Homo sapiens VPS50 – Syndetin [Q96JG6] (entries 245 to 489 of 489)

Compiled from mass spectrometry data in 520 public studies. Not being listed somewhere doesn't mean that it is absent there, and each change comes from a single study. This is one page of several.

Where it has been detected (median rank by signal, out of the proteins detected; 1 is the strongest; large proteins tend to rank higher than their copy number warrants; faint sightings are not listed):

- SW1463 cells: #4200 of 8600 (1 study)
- KM12SM cells: #3700 of 6700 (1 study)
- substantia nigra: #3200 of 5000 (2 studies)
- HFF-1 cells (Homo sapiens with Human betaherpesvirus 5): #3200 of 5100 (1 study)
- HLE-B3 cells: #3100 of 4600 (1 study)
- intestinal epithelial cell monolayers: #3300 of 5500 (1 study)
- Hs 578T cells: #3300 of 5500 (1 study)
- H4 cells: #3200 of 5100 (1 study)
- HT-1080 cells: #4200 of 8500 (2 studies, 3900 to 4500)
- T-REx-293 cells: #3800 of 7100 (2 studies, 2900 to 4700)
- lung tumor: #3700 of 6800 (2 studies, 3500 to 4000)
- SET-2 cells: #3500 of 5900 (1 study)
- induced pluripotent stem cells: #4100 of 7900 (10 studies, middle half 3400 to 4600)
- neural progenitor cells: #4000 of 7500 (2 studies, 2900 to 5000)
- U937 cells: #3700 of 6400 (3 studies, 3300 to 4000)
- T-ALL cells: #4000 of 7500 (1 study)
- Panc 10.05 cells: #3400 of 5500 (1 study)
- TEX cells: #3800 of 6800 (1 study)
- U-87 MG cells: #4100 of 7900 (2 studies, 3600 to 4600)
- HFF-1 cells: #3900 of 7200 (2 studies, 3000 to 4800)
- lymphoma cell lines: #4400 of 9100 (1 study)
- breast: #3500 of 5900 (1 study)
- Calu-3 cells: #4000 of 7400 (2 studies, 3000 to 5000)
- iPSC-derived myoblasts: #3500 of 5700 (1 study)
- CD34+ hematopoietic stem/progenitor cells: #3900 of 7000 (1 study)
- H441 cells: #4100 of 7700 (2 studies, 3400 to 4800)
- AML cells: #3800 of 6600 (1 study)
- THP-1 macrophages (Homo sapiens with Vaccinia virus): #4000 of 7200 (1 study)
- HAP1 cells: #4000 of 7200 (8 studies, middle half 3200 to 4600)
- foreskin fibroblasts: #4000 of 7200 (1 study)
- mesenchymal stem cells: #3900 of 6900 (2 studies, 3400 to 4400)
- colon goblet cells: #3900 of 6800 (1 study)
- cancer cell lines: #3900 of 6900 (2 studies, 3200 to 4700)
- germinal vesicle oocytes: #3700 of 6000 (1 study)
- dermal lymphatic endothelial cells: #3200 of 4600 (1 study)
- colon organoids: #3500 of 5400 (2 studies, 2000 to 5000)
- MEG-01 cells: #4000 of 7300 (2 studies, 3900 to 4200)
- U2OS cells: #4200 of 7700 (6 studies, 2800 to 5800)
- LX-2 cells: #4100 of 7300 (2 studies, 4000 to 4100)
- medulloblastoma tumor: #4300 of 8300 (1 study)
- liver metastasis: #4000 of 7000 (1 study)
- Huh7 cells (Homo sapiens with MERS coronavirus): #4000 of 6900 (1 study)
- right atrium: #3500 of 5200 (1 study)
- Flp-In T-REx 293 cells: #4400 of 8300 (1 study)
- gastric cancer cell lines: #4200 of 7500 (1 study)
- GP2d cells: #4000 of 6700 (1 study)
- THP-1 macrophages: #4100 of 7100 (1 study)
- esophagus: #3700 of 5900 (2 studies, 3700 to 3800)
- iPSC-derived retinal pigment epithelium: #4200 of 7600 (1 study)
- U1 cells (Homo sapiens with Human immunodeficiency virus 1): #3900 of 6400 (1 study)
- DKFZ-BT66 cells: #3700 of 5700 (1 study)
- pancreatic cancer cells: #3900 of 6300 (1 study)
- HUVEC: #4300 of 7500 (4 studies, 3200 to 5500)
- adrenal gland: #4100 of 6900 (2 studies, 3400 to 4800)
- KM12C cells: #4100 of 6800 (1 study)
- valve interstitial cells: #4300 of 7600 (1 study)
- pancreatic neuroendocrine neoplasm: #4100 of 7000 (1 study)
- SNU-387 cells: #4000 of 6300 (2 studies, 2800 to 5100)
- LGG275 astrocytoma cells: #3600 of 5300 (1 study)
- head and neck squamous cell carcinoma tumor: #4800 of 9200 (1 study)
- Huh7 cells (Homo sapiens with SARS coronavirus): #4000 of 6500 (1 study)
- DLD-1 cells: #4700 of 8900 (3 studies, 2500 to 4900)
- neurons: #3800 of 5800 (1 study)
- thoracic aorta: #4200 of 6800 (1 study)
- UT-7 cells: #3900 of 5900 (1 study)
- Huh7 cells: #4400 of 7600 (5 studies, 3900 to 5200)
- brain microvascular endothelial cells: #4100 of 6500 (2 studies, 3500 to 4700)
- SU.86.86 cells: #4500 of 7900 (1 study)
- cancer-associated fibroblasts: #4200 of 6700 (2 studies, 3500 to 4800)
- RCC4 cells: #4000 of 6300 (1 study)
- breast tumor: #4200 of 6700 (1 study)
- NCI-H2030 cells: #4600 of 7900 (1 study)
- OV81.2 cells: #4400 of 7200 (1 study)
- double-positive cells: #3900 of 5800 (1 study)
- MOLT-4 cells: #4000 of 6100 (1 study)
- U251 cells: #4200 of 6600 (2 studies, 3400 to 5100)
- HepG2 cells: #4700 of 8000 (8 studies, middle half 4300 to 4900)
- HMC3 cells: #4700 of 8100 (2 studies, 4000 to 5400)
- RS4;11 cells: #4000 of 5800 (1 study)
- articular chondrocytes: #4400 of 7200 (1 study)
- enteroids: #4200 of 6300 (1 study)
- AC16 cells: #4200 of 6500 (2 studies, 4200 to 4300)
- BJ-5ta cells: #4200 of 6400 (1 study)
- RC-K8 cells: #4700 of 7800 (1 study)
- exocrine pancreas: #4400 of 6700 (1 study)
- OPM-2 cells: #4800 of 8100 (1 study)
- 2-cell embryo: #4200 of 6100 (1 study)
- mammary xenograft tumor (Homo sapiens with Mus musculus): #4800 of 8100 (1 study)
- A431 cells: #4800 of 7900 (1 study)
- pericytes: #4300 of 6500 (1 study)
- pericytes (Homo sapiens with Severe acute respiratory syndrome coronavirus 2): #4400 of 6500 (1 study)
- SK-MEL-147 cells: #4800 of 8000 (1 study)
- LP-1 cells: #4900 of 8100 (1 study)
- MV4-11 cells: #5000 of 8400 (2 studies, 4500 to 5400)
- ovarian tumor: #4700 of 7300 (3 studies, 3400 to 5100)
- intestinal organoid monolayers (Homo sapiens with microbial community): #4400 of 6300 (1 study)
- pericytes (Homo sapiens with Human immunodeficiency virus 1 with Severe acute respiratory syndrome coronavirus 2): #4400 of 6500 (1 study)
- DAOY cells: #4600 of 7000 (1 study)
- transplanted colon organoids: #4500 of 6700 (1 study)
- endothelial colony forming cells: #5000 of 8300 (1 study)
- trophectoderm-like cells: #5100 of 8600 (1 study)
- SK-MEL-2 cells: #4500 of 6600 (1 study)
- IMR-90 cells: #4800 of 7500 (1 study)
- MIA PaCa-2 cells: #5000 of 7800 (2 studies, 4300 to 5700)
- 293T cells: #5000 of 7600 (1 study)
- 293T cells (Homo sapiens with Severe acute respiratory syndrome coronavirus 2): #5000 of 7600 (1 study)
- BLM cells: #5100 of 7700 (1 study)
- cardiac endothelial cells: #5400 of 8400 (1 study)
- Huh7 cells (Homo sapiens with Severe acute respiratory syndrome coronavirus 2): #5100 of 7600 (1 study)
- aortic endothelial cells: #5600 of 8600 (1 study)
- kidney endothelial cells: #5600 of 8500 (1 study)
- liver endothelial cells: #5700 of 8400 (1 study)
- mobilized peripheral blood CD34+ cells: #5700 of 8300 (1 study)
- blood outgrowth endothelial cells: #5700 of 8300 (1 study)
- lung endothelial cells: #5800 of 8500 (1 study)
- brain endothelial cells: #5800 of 8500 (1 study)
- iPSC-derived cardiomyocytes: #6700 of 11000 (1 study)

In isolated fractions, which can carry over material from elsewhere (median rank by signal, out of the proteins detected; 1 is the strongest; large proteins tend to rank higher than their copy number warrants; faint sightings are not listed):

- fibroblasts, organelles: #1100 of 6700 (1 study)
- fibroblasts, organelles (Homo sapiens with Murine respirovirus): #1200 of 6700 (1 study)
- cerebral cortex, synaptoneurosomes: #1000 of 5400 (1 study)
- spinal cord, synaptoneurosomes: #1400 of 5500 (1 study)

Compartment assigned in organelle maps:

- ribosome (UniProt gives recycling endosome and membrane): CFBE41o- cells
- nucleus (UniProt gives recycling endosome and membrane): U2OS cells
- cytosol (UniProt gives recycling endosome and membrane): NCI-H727 cells
- ribosome and other large protein complexes (UniProt gives recycling endosome and membrane): A549 cells

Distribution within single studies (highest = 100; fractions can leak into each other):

- SK-BR-3 cells 100, HCC1187 cells 85, LCC2 cells 74, HCC1954 cells 71, down to HCC1937 cells 54
- Kupffer cells 100, hepatic stellate cells 97, liver sinusoidal endothelial cells 97, hepatocytes 21
- RKO cells 100, HT-29 cells 55, induced pluripotent stem cells 26
- foreskin fibroblasts 100, embryoid bodies 85, embryonic stem cells 50
- SK-MEL-3 cells 100, G-361 cells 87, SH-4 cells 80, SK-MEL-1 cells 59, down to RPMI-7951 cells 47
- COR-L24 cells 100, TT cells 60, KYSE-270 cells 23, SU.86.86 cells 15
- HuH-1 cells 100, PLC/PRF/5 cells 92, HepG2 cells 63, Hep3B cells 55, down to HLE cells 18
- NCI-H1975 cells 100, MCF7 cells 76, NCI-H2030 cells 60, Jurkat cells 59, down to LPS141 cells 31
- AsPC-1 cells 100, HPAC cells 36, Panc 10.05 cells 28, SW1990 cells 27, down to MIA PaCa-2 cells 12
- GAMG cells 100, HEK293 cells 95, MCF7 cells 44, LNCaP cells 41, down to U2OS cells 15
- MOLM-16 cells 100, K562 cells 51, NOMO-1 cells 44
- fractions of HEK293T cells: whole 100, microsomes 60, REEP5-positive ER membrane vesicles 56
- fractions of MDA-MB-231 cells: large extracellular vesicles 100, small extracellular vesicles 72, blebbisomes 70, motile vesicles 38

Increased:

- surgically resected breast tissue from patients with triple-negative breast cancer; triple-negative breast tumor vs matched adjacent non-tumor tissue: 1.5× (n=9)
- human BT474 breast cancer cells; 20 µM E2 vs untreated: 2.6× (n=4)
- human Calu-3 cells; SARS-CoV-2 infection (24 h) vs mock: 1.5× (n=3)
- human cerebral organoids derived from stem cells; day 43 vs day 0 of differentiation: 1.4× (n=4)
- human cerebral organoids derived from stem cells; day 70 vs day 0 of differentiation: 1.8× (n=4)
- human cerebral organoids derived from stem cells; day 120 vs day 0 of differentiation: 1.7× (n=4)
- 10-week cortical organoids differentiated from human induced pluripotent stem cells vs human induced pluripotent stem cells (UCLiOO017-A-1 line); cortical organoids (IDMA medium) vs undifferentiated iPSCs: 4.7× (n=3)
- 10-week cortical organoids differentiated from human induced pluripotent stem cells vs human induced pluripotent stem cells (UCLiOO017-A-1 line); cortical organoids (BrainPhys medium) vs undifferentiated iPSCs: 3.7× (n=3)
- embryoid bodies differentiated from human HS980 embryonic stem cells vs human HS980 embryonic stem cells; embryoid body differentiation vs undifferentiated stem cells: 1.7× (n=3)
- human HT-1080 cells; PSTK knockout vs wild type: 1.8× (n=5)
- human hiPSC-derived Ngn2-induced neurons vs human hiPSCs; Ngn2-induced neurons (18 days) vs hiPSCs: 6.9× (n=2)
- H9 human embryonic stem cells differentiating into induced neurons by NGN2 induction; day 4 vs day 0 of neuronal differentiation: 1.6× (n=2)
- H9 human embryonic stem cells differentiating into induced neurons by NGN2 induction; day 6 vs day 0 of neuronal differentiation: 1.8× (n=2)
- H9 human embryonic stem cells differentiating into induced neurons by NGN2 induction; day 8 vs day 0 of neuronal differentiation: 1.8× (n=2)
- H9 human embryonic stem cells differentiating into induced neurons by NGN2 induction; day 10 vs day 0 of neuronal differentiation: 1.7× (n=2)
- H9 human embryonic stem cells differentiating into induced neurons by NGN2 induction; day 12 vs day 0 of neuronal differentiation: 2.2× (n=2)
- human iPSC-derived cells carrying doxycycline-inducible NGN2, cultured feeder-free; day 7 of neuronal induction vs undifferentiated iPSCs: 2.6× (n=3)
- human iPSC-derived cells carrying doxycycline-inducible NGN2, cultured feeder-free; day 14 of neuronal induction vs undifferentiated iPSCs: 2.7× (n=3)
- human induced pluripotent stem cells differentiated into keratinocytes in culture; day 17 of differentiation vs day 0: 1.8× (n=5)
- human KOLF2.1J iPSCs differentiated into neurons in culture; day 3 of neuronal differentiation vs undifferentiated iPSCs: 1.8× (n=5)
- human KOLF2.1J iPSCs differentiated into neurons in culture; day 7 of neuronal differentiation vs undifferentiated iPSCs: 2.5× (n=5)
- human KOLF2.1J iPSCs differentiated into neurons in culture; day 10 of neuronal differentiation vs undifferentiated iPSCs: 2.7× (n=5)
- human KOLF2.1J iPSCs differentiated into neurons in culture; day 14 of neuronal differentiation vs undifferentiated iPSCs: 2.8× (n=5); this study has 2 more such comparisons
- human Ff-I01 iPSCs differentiated into hepatocyte-like cells in 2D culture; day 21 of differentiation vs day 0 iPSCs: 1.5× (n=3)
- immortalized human KM155C25 skeletal muscle satellite cells; differentiation day 4 (96 h) vs proliferating myoblasts (day -1): 1.4× (n=3)
- liver tissue from patients with hepatocellular carcinoma; hepatocellular carcinoma tumor vs adjacent non-tumor tissue: 1.8× (n=124)
- human LUHMES cells differentiated towards neurons in culture; day 15 of differentiation vs day 0, wild type: 1.8× (n=3)
- human MCF7 breast cancer cells; long-term estrogen-deprived (LTED) vs parental, both serum-starved and unstimulated: 2.2× (n=3)
- human MCF7 breast cancer cells; long-term estrogen-deprived (LTED) cells in their own estrogen-free medium vs parental cells in normal medium: 2.2× (n=3)
- human MCF7 breast cancer cells; long-term estrogen deprivation vs parental regular medium: 2.1× (n=3)
- human MDA-MB-231 triple-negative breast cancer cells; radioresistant vs parental (radiosensitive): 2.1× (n=3)
- human PC3 prostate cancer cells vs human RWPE-1 benign prostate epithelial cells; PC3 prostate cancer cells vs benign RWPE-1 cells, both in MEM: 1.9× (n=3)
- human RD embryonal rhabdomyosarcoma cells; STAU1 knockdown vs control: 2× (n=3)
- human ReNcell neural stem cells differentiated into neurons; day 8 vs day 0 of neuronal induction, 2D culture: 1.6× (n=2)
- human ReNcell neural stem cells differentiated into neurons; day 18 vs day 0 of neuronal induction, 2D culture: 1.6× (n=2)
- human ReNcell neural stem cells differentiated into neurons; day 3 vs day 0 of neuronal induction, 3D culture: 1.4× (n=2)
- human ReNcell neural stem cells differentiated into neurons; day 8 vs day 0 of neuronal induction, 3D culture: 1.5× (n=2)
- human ReNcell neural stem cells differentiated into neurons; day 18 vs day 0 of neuronal induction, 3D culture: 1.9× (n=2)
- human SH-SY5Y neuroblastoma cells; differentiation for 10 days vs undifferentiated, wild type: 1.5× (n=3)
- human SUM159 breast cancer cells; MZ1-resistant vs parental: 1.6× (n=4)
- human naive pluripotent stem cells differentiated in 2D culture toward trophectoderm; 2% DMSO vs N2B27 medium without DMSO: 1.6×

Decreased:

- primary B cells isolated from human peripheral blood and cultured; EBV infection (4 days) vs uninfected: 1.7× (n=3)
- primary B cells isolated from human peripheral blood and cultured; EBV infection (7 days) vs uninfected: 1.5× (n=3)
- primary B cells isolated from human peripheral blood and cultured; EBV infection (14 days) vs uninfected: 1.5× (n=3)
- brain tissue from human donors; c9+FTLD-TDP vs healthy control: 1.6× (n=10)
- human HEK293T cells; cPDS vs untreated: 1.9× (n=5)
- human HMC3 microglial cells; Torin2 (24 h) vs DMSO: 1.6× (n=3)
- human iPSC-derived NGN2-induced glial-free excitatory neurons (igNeurons) differentiated from iPSCs; day 40 neurons vs undifferentiated iPSCs: 2.4× (n=3)
- human induced pluripotent stem cells 201B7 vs human dermal fibroblasts HDF1388 in culture; iPSC 201B7 vs parental dermal fibroblasts: 1.5× (n=3)
- fresh-frozen tumour tissue from patients with liver or bile duct cancers; hepatocellular carcinoma vs intrahepatic cholangiocarcinoma on normal liver: 2.9× (n=6)
- human PaTu-8902 pancreatic cancer cells; 500 nM brequinar (7 days) vs DMSO: 1.4× (n=3)
- single human PC3 prostate cancer cells; cisplatin-induced drug-resistant cells vs parental: 1.6× (n=72)
- formalin-fixed paraffin-embedded testis biopsies from men with azoospermia; hypospermatogenesis vs obstructive azoospermia with normal spermatogenesis: 2.1× (n=9)
- formalin-fixed paraffin-embedded testis biopsies from men with azoospermia; Sertoli cell only syndrome vs obstructive azoospermia with normal spermatogenesis: 2× (n=9)
- human U-2 OS osteosarcoma cells; 32 °C vs 37 °C in CPSF6 knockdown cells: 1.5× (n=4)
- tissue-engineered human veins; reconditioning with whole blood vs decellularized: 1.4× (n=15)

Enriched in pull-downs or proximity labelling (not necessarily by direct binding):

- streptavidin pull-downs of mitochondrial fractions from human cultured cells expressing TurboID (BF) fusions; ATP5A pull-down vs mitochondrial-targeted control, empty vector, DMSO: 2.3× (n=3)
- streptavidin pull-downs of biotinylated proteins from human Flp-In T-REx HEK293 cells; TurboID-SCAPER pull-down vs untagged cells, both with combretastatin A4: 2.2× (n=2)
- APEX2 proximity-labelling streptavidin pull-downs from human HEK293 Flp-In T-REx cells; APEX2-ULK1 vs APEX2 alone, both with non-targeting siRNA: 7.3× (n=3)
- APEX2 proximity-labelling streptavidin pull-downs from human HEK293 Flp-In T-REx cells; APEX2-ULK1 vs APEX2 alone, both with FIP200 siRNA: 3× (n=3)
- BioID streptavidin pull-downs from human HEK293T cells; TRMT112-BirA* pull-down vs eGFP-BirA*: 2.9× (n=5)
- BioID1 streptavidin pull-downs from human HEK293T cells; BioID1-LRRK2 pull-down vs BioID1 tag alone: 15× (n=8)
- miniTurbo streptavidin pull-downs from human HEK293T cells; miniTurbo-LRRK2 pull-down vs miniTurbo tag alone: 17× (n=8)
- RNA-binding protein pull-downs from human Jurkat T cells co-incubated with EVs from RBE cells; EV RNA-tagged pull-down vs control, 3 h co-incubation: quantified only in EV RNA 3 h (n=3)
- RNA-binding protein pull-downs from human Jurkat T cells co-incubated with EVs from RBE cells; EV RNA-tagged pull-down vs control, 5 h co-incubation: quantified only in EV RNA 5 h (n=3)
- anti-FLAG pull-downs from human MDA-MB-231 cells; Flag-UBL3 pull-down vs Flag empty vector: 7× (n=3)
- APEX2 proximity-labelling streptavidin pull-downs from human U2OS Flp-In T-REx cells expressing mitochondria-anchored FRB-FIS1; APEX2-ULK1 wild type vs APEX2 alone, both tethered to mitochondria: 7.7× (n=3)

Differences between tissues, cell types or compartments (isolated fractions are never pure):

- extracellular vesicles isolated by density gradient from postmortem brain tissue of individuals with Alzheimer's disease; density fraction 4 (endo-lysosomal-enriched EVs) vs fraction 1 (plasma membrane-enriched EVs): 3.7× higher (n=8)
- Homo sapiens CD4+ T cells; nucleus vs cytosol, resting cells: 4× lower (n=3)
- Homo sapiens CD4+ T cells; membrane/organelle fraction vs cytosol, resting cells: 2.9× lower (n=3)
- Homo sapiens; foreskin fibroblasts vs H9 embryonic stem cells: 1.6× higher (n=3)
- Homo sapiens; foreskin fibroblasts vs HS980 embryonic stem cells: 2× higher (n=3)
- human HEK293T cells expressing cleavable epitope-tagged REEP5; microsomes vs cell lysate: 1.7× lower (n=3)
- Homo sapiens; hepatic stellate cells vs hepatocytes: 4.7× higher (n=3)
- Homo sapiens; liver sinusoidal endothelial cells vs hepatocytes: 4.6× higher (n=3)
- Homo sapiens; MCF-7 vs HEK293 cells: 11× higher (n=3)
- Homo sapiens; RKO cells vs iPSCs: 3.8× higher (n=3)

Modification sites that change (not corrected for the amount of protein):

- S15 phosphorylation (Q96JG6): human 5637 bladder cancer cells; hypoxia and glucose deprivation vs normoxia and glucose-replete: 3.9× higher (n=3)
- S15 phosphorylation (Q96JG6): human BL-2 Burkitt lymphoma cells; 30 min anti-IgM stimulation vs unstimulated, both with DMSO solvent: 1.4× higher (n=2)
- S15 phosphorylation (Q96JG6): human cardiac myocytes (HCM) in culture; 10% serum (10 min) vs untreated: 1.8× higher (n=4)
- S15 phosphorylation (Q96JG6): FACS-sorted erythroid cells from in vitro differentiation of human CD34+ hematopoietic stem and progenitor cells; orthochromatic stage vs polychromatophilic stage: 2.1× higher (n=4)
- S15 phosphorylation (Q96JG6): human HCT116 cells; Salmonella infection (30 min) vs uninfected: 3× higher (n=3)
- S15 phosphorylation (Q96JG6): human retinal pigment epithelial cells; USP7 inhibitor (2 h) vs untreated: 1.4× higher (n=3)
- S15 phosphorylation (Q96JG6): human retinal pigment epithelial cells; okadaic acid vs untreated: 2× higher (n=3)
- S19 phosphorylation (Q96JG6): human BT-474 cells; 10% serum (10 min) vs untreated: 3.3× lower (n=4)
- S19 phosphorylation (Q96JG6): human cardiac myocytes (HCM) in culture; 10% serum (10 min) vs untreated: 2.3× lower (n=4)
- S19 phosphorylation (Q96JG6): human retinal pigment epithelial cells; okadaic acid vs untreated: 2.9× higher (n=3)
- S494 phosphorylation (Q96JG6): human 59M ovarian cancer cells; CT45 siRNA vs control siRNA, carboplatin: 1.7× higher (n=4)
- S494 phosphorylation (Q96JG6): human OVCAR5 ovarian cancer cells; cisplatin for 24 h vs untreated, V5-CT45 cells: 2.3× higher (n=4)
- S498 phosphorylation (Q96JG6): human HaCaT cells; 10% serum (10 min) vs untreated: 1.8× lower (n=4)
- S498 phosphorylation (Q96JG6): human Jurkat T cells; activation for 6 h vs unstimulated: 1.6× lower (n=3)
- S498 phosphorylation (Q96JG6): human OVCAR5 ovarian cancer cells; cisplatin for 24 h vs untreated, V5-CT45 cells: 2.2× higher (n=4)
- S498 phosphorylation (Q96JG6): human OVCAR-8 ovarian cancer cells; brigatinib (2.5 µM, 24 h) vs untreated: 1.3× higher (n=3)
- S500 phosphorylation (Q96JG6): human OVCAR-8 ovarian cancer cells; brigatinib (2.5 µM, 24 h) vs untreated: 1.3× higher (n=3)
- S559 phosphorylation (Q96JG6): human 59M ovarian cancer cells; CT45 siRNA vs control siRNA, carboplatin: 1.8× lower (n=4)
- S559 phosphorylation (Q96JG6): human Jurkat T cells; activation for 6 h vs unstimulated: 4.1× lower (n=3)
- S559 phosphorylation (Q96JG6): differentiated human SGBS adipocytes at day 12 vs human SGBS preadipocytes; differentiated adipocytes (solvent) vs preadipocytes: 2.4× higher (n=4)
- S561 phosphorylation (Q96JG6): human OVCAR5 ovarian cancer cells; cisplatin for 24 h vs untreated, V5-CT45 cells: 2.7× higher (n=4)
- S561 phosphorylation (Q96JG6): differentiated human SGBS adipocytes at day 12 vs human SGBS preadipocytes; differentiated adipocytes (solvent) vs preadipocytes: 2.1× higher (n=4)
- S585 phosphorylation (Q96JG6): human OVCAR-8 ovarian cancer cells; brigatinib (2.5 µM, 24 h) vs untreated: 2.1× lower (n=3)
- S585 and/or T588 phosphorylation (Q96JG6): human HEK293 cells; 14H SGK inhibitor vs DMSO, both with IGF1: 2× higher (n=3)
- S595 phosphorylation (Q96JG6): human BL-2 Burkitt lymphoma cells; 30 min anti-IgM stimulation vs unstimulated, both with DMSO solvent: 1.7× higher (n=2)
- S595 phosphorylation (Q96JG6): human retinal pigment epithelial cells; USP7 inhibitor (4 h) vs untreated: 1.4× higher (n=2)
- Y597 phosphotyrosine (Q96JG6): human TMD8 lymphoma cells expressing BTK; BTK L528W vs wild-type BTK, both DMSO-treated: 1.5× higher (n=2)
- Y597 phosphotyrosine (Q96JG6): human TMD8 lymphoma cells expressing BTK; pirtobrutinib vs DMSO in wild-type BTK cells: 1.8× higher (n=2)
- Y597 phosphotyrosine (Q96JG6): human TMD8 lymphoma cells expressing BTK; pirtobrutinib vs DMSO in BTK L528W cells: 1.5× higher (n=3)